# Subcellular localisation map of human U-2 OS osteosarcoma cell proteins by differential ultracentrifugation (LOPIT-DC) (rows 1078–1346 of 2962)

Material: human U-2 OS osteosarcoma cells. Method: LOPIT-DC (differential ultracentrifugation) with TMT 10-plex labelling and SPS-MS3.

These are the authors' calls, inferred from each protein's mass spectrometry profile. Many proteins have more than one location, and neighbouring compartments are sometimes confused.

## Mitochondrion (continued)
PISD (Phosphatidylserine decarboxylase proenzyme, mitochondrial); PITRM1 (Presequence protease, mitochondrial); PLGRKT (Plasminogen receptor (KT)): annotated in UniProt as cell membrane; PMPCA (Mitochondrial-processing peptidase subunit alpha); PMPCB (Mitochondrial-processing peptidase subunit beta); PNPT1 (Polyribonucleotide nucleotidyltransferase 1, mitochondrial); POLDIP2 (Polymerase delta-interacting protein 2); POLG (DNA polymerase subunit gamma-1); PPA2 (Inorganic pyrophosphatase 2, mitochondrial); PPIF (Peptidyl-prolyl cis-trans isomerase F, mitochondrial); PPOX (Protoporphyrinogen oxidase); PRDX3 (Thioredoxin-dependent peroxide reductase, mitochondrial); PRORP (Mitochondrial ribonuclease P catalytic subunit); PTCD1 (Pentatricopeptide repeat-containing protein 1, mitochondrial); PTCD3 (Small ribosomal subunit protein mS39).
PTGES2 (Prostaglandin E synthase 2): annotated in UniProt as Golgi and cytoplasm; PTPMT1 (Phosphatidylglycerophosphatase and protein-tyrosine phosphatase 1); PYCR1 (Pyrroline-5-carboxylate reductase 1, mitochondrial); PYCR2 (Pyrroline-5-carboxylate reductase 2); RARS2 (Probable arginine--tRNA ligase, mitochondrial); RCC1L (RCC1-like G exchanging factor-like protein); RDH13 (Retinol dehydrogenase 13); RHOT1 (Mitochondrial Rho GTPase 1); RMDN1 (Regulator of microtubule dynamics protein 1): annotated in UniProt as cytoplasm and cytoskeleton; RMDN3 (Regulator of microtubule dynamics protein 3); RTN4IP1 (NAD(P)H oxidoreductase RTN4IP1, mitochondrial); SAMM50 (Sorting and assembly machinery component 50 homolog); SARDH (Sarcosine dehydrogenase, mitochondrial); SARS2 (Serine--tRNA ligase, mitochondrial); SDHA (Succinate dehydrogenase [ubiquinone] flavoprotein subunit, mitochondrial).
SDHB (Succinate dehydrogenase [ubiquinone] iron-sulfur subunit, mitochondrial); SFXN1 (Sideroflexin-1); SFXN3 (Sideroflexin-3); SFXN4 (Sideroflexin-4); SHMT2 (Serine hydroxymethyltransferase, mitochondrial); SLC25A1 (Tricarboxylate transport protein, mitochondrial); SLC25A10 (Mitochondrial dicarboxylate carrier); SLC25A11 (Mitochondrial 2-oxoglutarate/malate carrier protein); SLC25A12 (Electrogenic aspartate/glutamate antiporter SLC25A12, mitochondrial); SLC25A13 (Electrogenic aspartate/glutamate antiporter SLC25A13, mitochondrial); SLC25A19 (Mitochondrial thiamine pyrophosphate carrier); SLC25A22 (Mitochondrial glutamate carrier 1); SLC25A24 (Mitochondrial adenyl nucleotide antiporter SLC25A24); SLC25A3 (Solute carrier family 25 member 3); SLC25A32 (Solute carrier family 25 member 32).
SLC25A5 (ADP/ATP translocase 2); SLIRP (SRA stem-loop-interacting RNA-binding protein, mitochondrial); SOD2 (Superoxide dismutase [Mn], mitochondrial); SPATA20 (Spermatogenesis-associated protein 20): annotated in UniProt as secreted; SPG7 (Mitochondrial inner membrane m-AAA protease component paraplegin); SPRYD4 (SPRY domain-containing protein 4); SPTAN1 (Spectrin alpha chain, non-erythrocytic 1): annotated in UniProt as cytoplasm and cytoskeleton; SPTBN1 (Spectrin beta chain, non-erythrocytic 1): annotated in UniProt as cytoplasm and cytoskeleton; SQOR (Sulfide:quinone oxidoreductase, mitochondrial); SSBP1 (Single-stranded DNA-binding protein, mitochondrial); STOML2 (Stomatin-like protein 2, mitochondrial); SUCLA2 (Succinate--CoA ligase [ADP-forming] subunit beta, mitochondrial); SUCLG1 (Succinate--CoA ligase [ADP/GDP-forming] subunit alpha, mitochondrial); SUCLG2 (Succinate--CoA ligase [GDP-forming] subunit beta, mitochondrial); SUOX (Sulfite oxidase, mitochondrial).
SUPV3L1 (ATP-dependent RNA helicase SUPV3L1, mitochondrial); SURF1 (Surfeit locus protein 1); SYNJ2BP (Synaptojanin-2-binding protein); TACO1 (Translational activator of cytochrome c oxidase 1); TARS2 (Threonine--tRNA ligase, mitochondrial); TBRG4 (FAST kinase domain-containing protein 4); TDRKH (Tudor and KH domain-containing protein); TFAM (Transcription factor A, mitochondrial); TFB1M (Dimethyladenosine transferase 1, mitochondrial); TIMM10 (Mitochondrial import inner membrane translocase subunit Tim10); TIMM13 (Mitochondrial import inner membrane translocase subunit Tim13); TIMM21 (Mitochondrial import inner membrane translocase subunit Tim21); TIMM22 (Mitochondrial import inner membrane translocase subunit Tim22); TIMM23 (Mitochondrial import inner membrane translocase subunit Tim23); TIMM29 (Mitochondrial import inner membrane translocase subunit Tim29).
TIMM44 (Mitochondrial import inner membrane translocase subunit TIM44); TIMM50 (Mitochondrial import inner membrane translocase subunit TIM50); TIMM8B (Mitochondrial import inner membrane translocase subunit Tim8 B); TIMM9 (Mitochondrial import inner membrane translocase subunit Tim9); TIMMDC1 (Complex I assembly factor TIMMDC1, mitochondrial); TMEM11 (Transmembrane protein 11, mitochondrial); TMEM126A (Transmembrane protein 126A); TMEM223 (Transmembrane protein 223); TMEM65 (Transmembrane protein 65); TMLHE (Trimethyllysine dioxygenase, mitochondrial); TOMM22 (Mitochondrial import receptor subunit TOM22 homolog); TOMM40 (Mitochondrial import receptor subunit TOM40 homolog); TOMM70 (Mitochondrial import receptor subunit TOM70); TRABD (TraB domain-containing protein); TRAP1 (Heat shock protein 75 kDa, mitochondrial).
TRIAP1 (TP53-regulated inhibitor of apoptosis 1); TRMT10C (tRNA methyltransferase 10 homolog C); TRMT61B (tRNA (adenine(58)-N(1))-methyltransferase, mitochondrial); TRUB2 (Pseudouridylate synthase TRUB2, mitochondrial); TSFM (Elongation factor Ts, mitochondrial); TSPO (Translocator protein); TST (Thiosulfate sulfurtransferase); TUFM (Elongation factor Tu, mitochondrial); TWNK (Twinkle mtDNA helicase); TXNRD2 (Thioredoxin reductase 2, mitochondrial); UQCRB (Cytochrome b-c1 complex subunit 7); UQCRC1 (Cytochrome b-c1 complex subunit 1, mitochondrial); UQCRC2 (Cytochrome b-c1 complex subunit 2, mitochondrial); UQCRFS1 (Cytochrome b-c1 complex subunit Rieske, mitochondrial); UQCRH (Cytochrome b-c1 complex subunit 6, mitochondrial).
UQCRQ (Cytochrome b-c1 complex subunit 8); VARS2 (Valine--tRNA ligase, mitochondrial); VDAC1 (Non-selective voltage-gated ion channel VDAC1); VDAC2 (Non-selective voltage-gated ion channel VDAC2); VDAC3 (Non-selective voltage-gated ion channel VDAC3); VWA8 (von Willebrand factor A domain-containing protein 8); WARS2 (Tryptophan--tRNA ligase, mitochondrial); YARS2 (Tyrosine--tRNA ligase, mitochondrial); YME1L1 (ATP-dependent zinc metalloprotease YME1L1); ZNF185 (Zinc finger protein 185): annotated in UniProt as cytoplasm and cytoskeleton.

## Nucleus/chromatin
AATF (Protein AATF); ABCF1 (ATP-binding cassette sub-family F member 1); ABT1 (Activator of basal transcription 1); ACIN1 (Apoptotic chromatin condensation inducer in the nucleus); ACLY (ATP-citrate synthase): annotated in UniProt as cytoplasm and cytosol; ACTR10 (Actin-related protein 10): annotated in UniProt as cytoplasm and cytoskeleton; ACTR8 (Actin-related protein 8); ADAR (Double-stranded RNA-specific adenosine deaminase); ADARB1 (Double-stranded RNA-specific editase 1); ADD1 (Alpha-adducin): annotated in UniProt as cytoplasm and cytoskeleton; ADNP (Activity-dependent neuroprotector homeobox protein); AFF1 (AF4/FMR2 family member 1); AFF4 (AF4/FMR2 family member 4).
AFG2A (ATPase family gene 2 protein homolog A): annotated in UniProt as cytoplasm and mitochondrion; AFG2B (ATPase family gene 2 protein homolog B); AGTPBP1 (Cytosolic carboxypeptidase 1); AHCTF1 (Protein ELYS); AKAP13 (A-kinase anchor protein 13); AKAP17A (A-kinase anchor protein 17A); AKAP8 (A-kinase anchor protein 8); AKTIP (AKT-interacting protein): annotated in UniProt as cytoplasm and cell membrane; ALKBH5 (RNA demethylase ALKBH5); ALYREF (THO complex subunit 4); ANAPC1 (Anaphase-promoting complex subunit 1); ANAPC10 (Anaphase-promoting complex subunit 10); ANAPC16 (Anaphase-promoting complex subunit 16).
ANAPC2 (Anaphase-promoting complex subunit 2); ANAPC4 (Anaphase-promoting complex subunit 4); ANAPC5 (Anaphase-promoting complex subunit 5); ANAPC7 (Anaphase-promoting complex subunit 7); ANK2 (Ankyrin-2): annotated in UniProt as cytoplasm and cytoskeleton; ANKRD11 (Ankyrin repeat domain-containing protein 11); ANKZF1 (tRNA endonuclease ANKZF1): annotated in UniProt as cytoplasm; ANLN (Anillin); APEX1 (DNA repair nuclease/redox regulator APEX1); APOBEC3B (DNA dC->dU-editing enzyme APOBEC-3B); APOBEC3C (DNA dC->dU-editing enzyme APOBEC-3C); APTX (Aprataxin); AQR (RNA helicase aquarius).
ARFGEF2 (Brefeldin A-inhibited guanine nucleotide-exchange protein 2): annotated in UniProt as cytoplasm and membrane; ARGLU1 (Arginine and glutamate-rich protein 1); ARHGEF2 (Rho guanine nucleotide exchange factor 2): annotated in UniProt as cytoplasm and cytoskeleton; ARID1A (AT-rich interactive domain-containing protein 1A); ARID1B (AT-rich interactive domain-containing protein 1B); ARID2 (AT-rich interactive domain-containing protein 2); ARID4A (AT-rich interactive domain-containing protein 4A); ARID4B (AT-rich interactive domain-containing protein 4B); ARID5B (AT-rich interactive domain-containing protein 5B); ARL6IP4 (ADP-ribosylation factor-like protein 6-interacting protein 4); ARPC2 (Actin-related protein 2/3 complex subunit 2); ASCC1 (Activating signal cointegrator 1 complex subunit 1); ASCC2 (Activating signal cointegrator 1 complex subunit 2).
ASXL1 (Polycomb group protein ASXL1); ATAD2 (ATPase family AAA domain-containing protein 2); ATF1 (Cyclic AMP-dependent transcription factor ATF-1); ATF2 (Cyclic AMP-dependent transcription factor ATF-2); ATM (Serine-protein kinase ATM); AURKB (Aurora kinase B); AVEN (Cell death regulator Aven): annotated in UniProt as endomembrane system; BACC1 (BPTF-associated chromatin complex component 1); BAP1 (Ubiquitin carboxyl-terminal hydrolase BAP1); BARD1 (BRCA1-associated RING domain protein 1); BAZ1A (Bromodomain adjacent to zinc finger domain protein 1A); BAZ1B (Tyrosine-protein kinase BAZ1B); BBX (HMG box transcription factor BBX).
BCAS2 (Pre-mRNA-splicing factor SPF27); BCL7B (B-cell CLL/lymphoma 7 protein family member B); BCLAF1 (Bcl-2-associated transcription factor 1); BLM (RecQ-like DNA helicase BLM); BMI1 (Polycomb complex protein BMI-1); BMS1 (Ribosome biogenesis protein BMS1 homolog); BOD1L1 (Biorientation of chromosomes in cell division protein 1-like 1); BOP1 (Ribosome biogenesis protein BOP1); BPTF (Nucleosome-remodeling factor subunit BPTF); BRCA1 (Breast cancer type 1 susceptibility protein); BRD1 (Bromodomain-containing protein 1); BRD2 (Bromodomain-containing protein 2); BRD4 (Bromodomain-containing protein 4).
BRD7 (Bromodomain-containing protein 7); BRD8 (Bromodomain-containing protein 8); BRF2 (Transcription factor IIIB 50 kDa subunit); BRIP1 (Fanconi anemia group J protein); BRIX1 (Ribosome biogenesis protein BRX1 homolog); BTBD1 (BTB/POZ domain-containing protein 1): annotated in UniProt as cytoplasm; BUB3 (Mitotic checkpoint protein BUB3); BUD13 (BUD13 homolog); BUD23 (18S rRNA (guanine-N(7))-methyltransferase); BUD31 (Protein BUD31 homolog); BYSL (Bystin); BZW1 (eIF5-mimic protein 2); BZW2 (eIF5-mimic protein 1): annotated in UniProt as cytoplasm.
C17orf75 (Protein Njmu-R1): annotated in UniProt as Golgi and cytoplasmic vesicle; C18orf21 (UPF0711 protein C18orf21); C19orf47 (Uncharacterized protein C19orf47); C1orf174 (UPF0688 protein C1orf174); C2orf49 (Ashwin); CAAP1 (Caspase activity and apoptosis inhibitor 1); CABIN1 (Calcineurin-binding protein cabin-1); CACTIN (Splicing factor Cactin); CAMK2D (Calcium/calmodulin-dependent protein kinase type II subunit delta): annotated in UniProt as cell membrane and sarcolemma; CAMSAP1 (Calmodulin-regulated spectrin-associated protein 1): annotated in UniProt as cytoplasm and cytoskeleton; CAMSAP2 (Calmodulin-regulated spectrin-associated protein 2): annotated in UniProt as cytoplasm and cytoskeleton; CAVIN1 (Caveolae-associated protein 1); CAVIN2 (Caveolae-associated protein 2): annotated in UniProt as cytoplasm and cytosol.
CBLL1 (E3 ubiquitin-protein ligase Hakai); CBX2 (Chromobox protein homolog 2); CBX4 (E3 SUMO-protein ligase CBX4); CBX5 (Chromobox protein homolog 5); CBX6 (Chromobox protein homolog 6); CBX8 (Chromobox protein homolog 8); CCAR1 (Cell division cycle and apoptosis regulator protein 1): annotated in UniProt as cytoplasm and perinuclear region; CCDC12 (Coiled-coil domain-containing protein 12); CCDC86 (Coiled-coil domain-containing protein 86); CCDC9 (Coiled-coil domain-containing protein 9); CCNA2 (Cyclin-A2); CCNE1 (G1/S-specific cyclin-E1); CCNH (Cyclin-H).
CCNK (Cyclin-K); CCNQ (Cyclin-Q); CCNT1 (Cyclin-T1); CCNT2 (Cyclin-T2); CD2BP2 (CD2 antigen cytoplasmic tail-binding protein 2); CDC16 (Cell division cycle protein 16 homolog): annotated in UniProt as cytoplasm and cytoskeleton; CDC20 (Cell division cycle protein 20 homolog); CDC23 (Cell division cycle protein 23 homolog); CDC26 (Anaphase-promoting complex subunit CDC26); CDC27 (Cell division cycle protein 27 homolog); CDC40 (Pre-mRNA-processing factor 17); CDC5L (Cell division cycle 5-like protein); CDC7 (Cell division cycle 7-related protein kinase).
CDC73 (Parafibromin); CDCA2 (Cell division cycle-associated protein 2); CDCA5 (Sororin); CDCA8 (Borealin); CDK10 (Cyclin-dependent kinase 10): annotated in UniProt as cytoplasm and cytoskeleton; CDK12 (Cyclin-dependent kinase 12); CDK7 (Cyclin-dependent kinase 7); CDK9 (Cyclin-dependent kinase 9); CDKN2AIP (CDKN2A-interacting protein); CDV3 (Protein CDV3 homolog): annotated in UniProt as cytoplasm; CDYL (Chromodomain Y-like protein); CEBPZ (CCAAT/enhancer-binding protein zeta); CENATAC (Centrosomal AT-AC splicing factor): annotated in UniProt as cytoplasm and cytoskeleton.
CENPC (Centromere protein C); CENPQ (Centromere protein Q); CENPS (Centromere protein S); CENPU (Centromere protein U); CENPV (Centromere protein V); CENPX (Centromere protein X); CEP41 (Centrosomal protein of 41 kDa): annotated in UniProt as cytoplasm and cytoskeleton; CGAS (Cyclic GMP-AMP synthase); CGGBP1 (CGG triplet repeat-binding protein 1); CHAF1A (Chromatin assembly factor 1 subunit A); CHAF1B (Chromatin assembly factor 1 subunit B).